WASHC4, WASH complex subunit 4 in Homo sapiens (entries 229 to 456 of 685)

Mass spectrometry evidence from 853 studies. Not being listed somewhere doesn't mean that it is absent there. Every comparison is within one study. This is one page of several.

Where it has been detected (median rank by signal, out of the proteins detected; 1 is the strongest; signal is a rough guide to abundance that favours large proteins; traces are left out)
* kidney: rank 2000 of 4500 (3 studies, 1100 to 2000)
* colon organoids: rank 2200 of 5400 (2 studies, 950 to 3400)
* LX-2 cells: rank 2500 of 7300 (2 studies, 1900 to 3100)
* NB1 cells: rank 2700 of 8300 (2 studies, 1600 to 3800)
* myospheres: rank 1500 of 2500 (1 study)
* coronary artery endothelial cells: rank 1900 of 3900 (2 studies, 1500 to 2300)
* ME-1 cells: rank 2300 of 5800 (1 study)
* low-grade serous ovarian cancer cells: rank 1700 of 3400 (1 study)
* Caco-2 cells (Homo sapiens with Severe acute respiratory syndrome coronavirus 2): rank 2400 of 6300 (2 studies, 1600 to 3100)
* RS4;11 cells: rank 2300 of 5800 (1 study)
* HFE145 cells: rank 1500 of 2400 (1 study)
* low-density neutrophils: rank 1700 of 3200 (1 study)
* mature monocyte-derived dendritic cells (Homo sapiens with human herpesvirus 1): rank 1800 of 3800 (1 study)
* Panc-1 cells: rank 2400 of 6200 (6 studies, 980 to 3600)
* Purkinje cells: rank 1700 of 3400 (1 study)
* adipose tissue mast cells: rank 1600 of 3000 (1 study)
* Patu-T cells: rank 1600 of 2800 (1 study)
* SiHa cells (Homo sapiens with Human papillomavirus type 16): rank 1900 of 3900 (1 study)
* neutrophils: rank 1700 of 3100 (4 studies, 1200 to 1900)
* bronchial epithelial cells: rank 2000 of 4600 (2 studies, 1800 to 2300)
* hepatic progenitor cells: rank 1800 of 3400 (1 study)
* mature monocyte-derived dendritic cells (Homo sapiens with human herpesvirus 2): rank 1900 of 3800 (1 study)
* MFM223 and MDA-MB-231 cells: rank 2500 of 6900 (1 study)
* naive pluripotent stem cells: rank 2000 of 4300 (1 study)
* monocyte-derived mature dendritic cells (Homo sapiens with Human alphaherpesvirus 1): rank 1900 of 3900 (1 study)
* RERF-LC-KJ cells: rank 1700 of 3300 (1 study)
* platelets: rank 1800 of 3500 (3 studies, 980 to 2000)
* bronchial epithelial cells (Homo sapiens with Severe acute respiratory syndrome-related coronavirus): rank 2300 of 5400 (1 study)
* white matter: rank 2200 of 5200 (2 studies, 2000 to 2500)
* Ishikawa cells: rank 2500 of 6800 (1 study)
* cerebral organoids: rank 2600 of 6800 (5 studies, 2000 to 3500)
* aortic endothelial cells: rank 2400 of 6100 (2 studies, 1500 to 3300)
* RKO cells: rank 2500 of 6500 (4 studies, 1900 to 4100)
* CD34+ bone marrow cells: rank 2000 of 4100 (1 study)
* circulating osteoprogenitor cells: rank 1700 of 2900 (1 study)
* SET-2 cells: rank 2400 of 5900 (1 study)
* MOLM-13 cells: rank 2700 of 7600 (2 studies, 2000 to 3400)
* H4 cells: rank 2200 of 5100 (1 study)
* bronchoalveolar lavage fluid: rank 2100 of 4600 (1 study)
* lung tumor: rank 2400 of 5700 (4 studies, 1700 to 3500)
* NB4 cells: rank 2200 of 4900 (2 studies, 1900 to 2500)
* MDA-MB-231 cells: rank 2400 of 5700 (21 studies, middle half 2100 to 3000)
* HLE-B3 cells: rank 2100 of 4600 (1 study)
* PC-3 cells: rank 2400 of 5800 (8 studies, middle half 1900 to 2800)
* monocytes: rank 1700 of 2900 (4 studies, 1100 to 2100)
* brain: rank 2200 of 5100 (3 studies, 1800 to 2600)
* SH-SY5Y cells: rank 2700 of 7500 (9 studies, middle half 1200 to 3000)
* SUM159PT cells: rank 2400 of 5600 (4 studies, 1900 to 3200)
* urothelial tumoroids: rank 2000 of 3800 (1 study)
* SIG-M5 cells: rank 2400 of 5800 (1 study)
* ileum: rank 1900 of 3500 (1 study)
* monocyte-derived mature dendritic cells (Homo sapiens with Human alphaherpesvirus 2): rank 2000 of 3900 (1 study)
* iPSC-derived neurons: rank 2600 of 6900 (5 studies, 2400 to 3800)
* SNU-387 cells: rank 2500 of 6300 (2 studies, 650 to 4400)
* OMM2.5 cells: rank 1800 of 3400 (1 study)
* pancreatic islets: rank 2400 of 5800 (2 studies, 2000 to 2900)
* metastatic pancreatic ductal adenocarcinoma tumor: rank 2700 of 7000 (1 study)
* cardiac endothelial cells: rank 2900 of 8400 (1 study)
* fibroblasts: rank 2600 of 6800 (5 studies, 1200 to 3400)
* SK-HEP-1 cells: rank 1900 of 3600 (1 study)
* glioma stem cells: rank 3000 of 8500 (2 studies, 2300 to 3600)
* MIA PaCa-2 cells: rank 2500 of 6100 (7 studies, 2000 to 3600)
* U2OS cells: rank 2600 of 6600 (13 studies, middle half 2300 to 3200)
* myotubes: rank 2200 of 4800 (1 study)
* MCF-7 cells: rank 2200 of 4800 (20 studies, middle half 1500 to 2600)
* PC-3 and PC-3M cells: rank 1700 of 2600 (1 study)
* T47D cells: rank 2500 of 5700 (4 studies, 2000 to 3200)
* A431 cells: rank 2900 of 7900 (3 studies, 1300 to 5200)
* skull: rank 2100 of 4200 (2 studies, 1800 to 2400)
* carotid atherosclerotic plaque: rank 2200 of 4400 (1 study)
* WM239A cells: rank 2700 of 7200 (1 study)
* iPSC-derived astrocytes: rank 2700 of 6800 (4 studies, 2500 to 3600)
* pelvis bone marrow: rank 2400 of 5500 (1 study)
* dental pulp stem cells: rank 2100 of 4400 (1 study)
* hCMEC/D3 cells: rank 2400 of 5500 (2 studies, 450 to 4400)
* U937 cells: rank 2500 of 5800 (5 studies, 2100 to 2800)
* TT cells: rank 3000 of 8100 (1 study)
* THP-1 macrophages: rank 2300 of 4900 (7 studies, 1000 to 2800)
* skull bone marrow: rank 2200 of 4300 (1 study)
* Calu-3 cells: rank 2800 of 7400 (2 studies, 2100 to 3500)
* mobilized peripheral blood CD34+ cells: rank 3000 of 8300 (1 study)
* THP-1 cells: rank 2600 of 6000 (11 studies, middle half 1700 to 3000)
* HEK293T cells (Homo sapiens with Severe acute respiratory syndrome coronavirus 2): rank 2400 of 5200 (1 study)
* MDA-MB-231-LM2 cells: rank 2500 of 5600 (1 study)
* parietal cortex: rank 2000 of 3700 (1 study)
* RPTEC/TERT1 cells: rank 2100 of 4000 (1 study)
* N/TERT keratinocytes: rank 2300 of 4700 (1 study)
* MV4-11 cells: rank 2600 of 6300 (6 studies, 2000 to 3300)
* induced regulatory T cells: rank 2000 of 3500 (1 study)
* Caco-2 cells: rank 2600 of 6000 (4 studies, 2300 to 3100)
* vertebra: rank 2500 of 5700 (1 study)
* bronchial epithelial cells (Homo sapiens with Severe acute respiratory syndrome coronavirus 2): rank 2400 of 5400 (1 study)
* C-28/I2 cells: rank 2100 of 3800 (1 study)
* CD8+ CAR-T cells: rank 2700 of 6400 (1 study)
* perirhinal cortex: rank 2300 of 4900 (1 study)
* activated CD4+ T cells: rank 2000 of 3400 (1 study)
* Jurkat cells: rank 2800 of 6800 (11 studies, middle half 2000 to 3300)
* LNCaP cells: rank 2700 of 6300 (5 studies, 1900 to 3800)
* skeletal muscle fibers: rank 1600 of 2400 (1 study)
* H1299 cells: rank 2900 of 7500 (2 studies, 2300 to 3500)
* skin fibroblasts: rank 2200 of 4300 (8 studies, middle half 1700 to 2700)
* JeKo-1 cells: rank 2500 of 5500 (1 study)
* medulloblastoma: rank 2900 of 7700 (2 studies, 2600 to 3300)
* visceral adipose tissue: rank 1700 of 2500 (1 study)
* umbilical vein endothelial cells: rank 2600 of 5900 (3 studies, 2200 to 3100)
* blood platelets: rank 2000 of 3700 (2 studies, 1900 to 2100)
* pancreatic neuroendocrine neoplasm: rank 2800 of 7000 (1 study)
* K562 cells: rank 2800 of 6900 (17 studies, middle half 2500 to 3800)
* leukemic stem/progenitor cells: rank 3000 of 7800 (1 study)
* skin mast cells: rank 1800 of 2900 (1 study)
* KBM-7 cells: rank 2900 of 7500 (1 study)
* sonicate fluid: rank 1800 of 2700 (1 study)
* BT40 cells: rank 2300 of 4600 (1 study)
* liver metastasis: rank 2900 of 7000 (1 study)
* kidney endothelial cells: rank 3100 of 8500 (1 study)
* MelJuSo cells: rank 2800 of 6700 (1 study)
* monocyte-derived mature dendritic cells: rank 2100 of 3900 (1 study)
* liver endothelial cells: rank 3100 of 8400 (1 study)
* SCC13 cells: rank 2300 of 4400 (1 study)
* Huh7 cells: rank 3000 of 7900 (6 studies, 2000 to 4600)
* SW620 cells: rank 2800 of 6800 (3 studies, 2100 to 3000)
* blood outgrowth endothelial cells: rank 3100 of 8300 (1 study)
* HFF-1 cells (Homo sapiens with Monkeypox virus): rank 1900 of 3000 (1 study)
* temporal artery: rank 2200 of 4200 (1 study)
* skin organoid epidermis: rank 2900 of 7100 (1 study)
* RD cells: rank 3000 of 7700 (2 studies, 2900 to 3200)
* 92-1 cells: rank 1900 of 2900 (1 study)
* Capan-2 cells: rank 2400 of 4900 (1 study)
* cerebellum: rank 2000 of 3300 (2 studies, 1600 to 2500)
* cortical organoids: rank 2400 of 4900 (3 studies, 1200 to 2900)
* temporal cortex: rank 2400 of 4800 (2 studies, 1900 to 2900)
* A1847 cells: rank 2300 of 4400 (1 study)
* brain endothelial cells: rank 3200 of 8500 (1 study)
* OECM-1 cells: rank 2900 of 6700 (1 study)
* lung: rank 2700 of 5800 (5 studies, 1800 to 2900)
* induced pluripotent stem cells: rank 3100 of 7700 (14 studies, middle half 2300 to 3500)
* MEG-01 cells: rank 3000 of 7300 (2 studies, 2900 to 3100)
* iPSC-derived cardioids: rank 2400 of 4600 (1 study)
* iris: rank 1900 of 2800 (1 study)
* lung endothelial cells: rank 3300 of 8500 (1 study)
* LM3 cells: rank 2600 of 5300 (1 study)
* olfactory bulb: rank 2100 of 3300 (1 study)
* H460 cells: rank 2900 of 6500 (1 study)
* pancreatic cancer cells: rank 3000 of 7000 (2 studies, 2400 to 3500)
* lung adenocarcinoma cells: rank 3000 of 7100 (2 studies, 2700 to 3300)
* SD-1 cells: rank 2700 of 5700 (1 study)
* KG-1 cells: rank 2800 of 6000 (1 study)
* entorhinal cortex: rank 2500 of 4800 (1 study)
* AML blasts: rank 2700 of 5800 (2 studies, 1600 to 3900)
* Flp-In 293 cells: rank 3100 of 7700 (1 study)
* lymphoma cell lines: rank 3400 of 9100 (1 study)
* KGN cells: rank 2300 of 4100 (3 studies, 1400 to 2800)
* Huh1 cells: rank 2800 of 5900 (2 studies, 1600 to 3900)
* granulosa cells: rank 2600 of 5200 (2 studies, 1700 to 3500)
* QBI-293 cells: rank 3000 of 7000 (1 study)
* colon: rank 2500 of 4800 (3 studies, 2300 to 3400)
* MDA-MB-468 cells: rank 3300 of 8200 (2 studies, 2900 to 3700)
* brown adipocytes: rank 2000 of 3100 (1 study)
* gastric cancer cell lines: rank 3100 of 7500 (1 study)
* OCI-AML2 cells: rank 2600 of 5200 (2 studies, 2500 to 2700)
* PL-21 cells: rank 2700 of 5700 (1 study)
* NCI-H1650 cells: rank 2100 of 3300 (1 study)
* HepG2 cells: rank 3100 of 7400 (12 studies, middle half 2500 to 3800)
* PLB-985 cells: rank 2800 of 5900 (1 study)
* memory T cells: rank 2700 of 5500 (1 study)
* bone marrow mesenchymal progenitor cells: rank 2200 of 3500 (1 study)
* IMR-90 cells: rank 3200 of 7500 (1 study)
* lymphoblastoid cells: rank 2200 of 3600 (2 studies, 1600 to 2800)
* substantia nigra: rank 2600 of 5000 (2 studies, 2100 to 3100)
* COR-L24 cells: rank 3400 of 8500 (1 study)
* DLD-1 cells: rank 2800 of 5600 (6 studies, 1400 to 3300)
* 2-cell embryo: rank 2900 of 6100 (1 study)
* T cells: rank 2500 of 4800 (4 studies, 2100 to 2800)
* Hs 578T cells: rank 2700 of 5500 (1 study)
* olfactory mucosa: rank 2100 of 3300 (1 study)
* HL-60 cells: rank 2800 of 5700 (3 studies, 2400 to 2900)
* induced hepatocytes: rank 2800 of 5900 (1 study)
* 2102Ep cells: rank 2100 of 3200 (1 study)
* HEK293T cells: rank 3000 of 6300 (25 studies, middle half 2600 to 3600)
* liver: rank 2600 of 4900 (9 studies, middle half 2500 to 2700)
* A375 cells: rank 2900 of 6200 (10 studies, middle half 2500 to 3300)
* medulloblastoma tumor: rank 3400 of 8300 (1 study)
* colon mucosa: rank 2400 of 4000 (2 studies, 2100 to 2600)
* ERα-CALUX cells: rank 2600 of 4700 (1 study)
* KYSE-270 cells: rank 3400 of 8300 (1 study)
* HAP1 cells: rank 3200 of 7100 (9 studies, middle half 2900 to 3400)
* craniopharyngioma: rank 2300 of 3600 (1 study)
* skin: rank 2700 of 5000 (4 studies, 2000 to 2800)
* germinal vesicle oocytes: rank 2900 of 6000 (1 study)
* vertebra bone marrow: rank 2800 of 5400 (1 study)
* KG-1a cells: rank 2900 of 6000 (1 study)
* colorectal tumor: rank 3000 of 6100 (3 studies, 2100 to 3100)
* LPS141 cells: rank 3100 of 6600 (1 study)
* occipital artery: rank 2500 of 4200 (1 study)
* SW480 cells: rank 3400 of 7900 (5 studies, 2600 to 4600)
* 22Rv1 cells: rank 2900 of 6000 (5 studies, 1700 to 3400)
* H441 cells: rank 3300 of 7700 (2 studies, 2800 to 3900)
* A2780 cells: rank 3300 of 7600 (2 studies, 3200 to 3500)
* cardiac fibroblasts: rank 2200 of 3200 (2 studies, 1600 to 2700)
* MM.1S cells: rank 2900 of 5900 (7 studies, 1300 to 3900)
* head and neck squamous cell carcinoma tumor: rank 3700 of 9200 (1 study)
* BE(2)-C cells: rank 3300 of 7400 (1 study)
* testis: rank 2900 of 5700 (1 study)
* NCI-H292 cells: rank 3000 of 6000 (1 study)
* VCaP cells: rank 3000 of 6300 (2 studies, 2500 to 3500)
* AML cells: rank 3000 of 6000 (3 studies, 2400 to 3500)
* myocardium: rank 3000 of 6000 (1 study)
* pancreatic stroma: rank 2800 of 5300 (1 study)
* hepatocytes: rank 2800 of 5100 (3 studies, 2700 to 2900)
* astrocytes: rank 2700 of 4800 (2 studies, 2600 to 2800)
* BT-474 cells: rank 3000 of 5800 (4 studies, 2200 to 4000)
* HaCaT cells (Homo sapiens with Human alphaherpesvirus 1): rank 3000 of 5800 (1 study)
* prostate cancer cells: rank 3800 of 9600 (1 study)
* U1 cells (Homo sapiens with Human immunodeficiency virus 1): rank 3100 of 6400 (1 study)
* tumor: rank 3100 of 6200 (1 study)
* aortic smooth muscle cells: rank 2800 of 5300 (1 study)
* NCI-H2030 cells: rank 2900 of 5600 (2 studies, 2400 to 3500)
* cerebral cortex: rank 2900 of 5600 (3 studies, 2800 to 3200)
* EGI-1 cells: rank 3000 of 5800 (1 study)
* ACHN cells: rank 2300 of 3400 (1 study)
* A375R cells: rank 3000 of 5600 (1 study)
* hepatocyte-like cells: rank 2200 of 3300 (1 study)
* HepAD38 cells: rank 2600 of 4400 (1 study)
* thyroid gland: rank 2500 of 4100 (2 studies, 2200 to 2900)
* teratoma: rank 2300 of 3400 (1 study)
* SK-MEL-2 cells: rank 3200 of 6600 (1 study)
* urinary bladder: rank 2700 of 4600 (1 study)
* subcutaneous adipose tissue: rank 2700 of 4800 (2 studies, 1800 to 3700)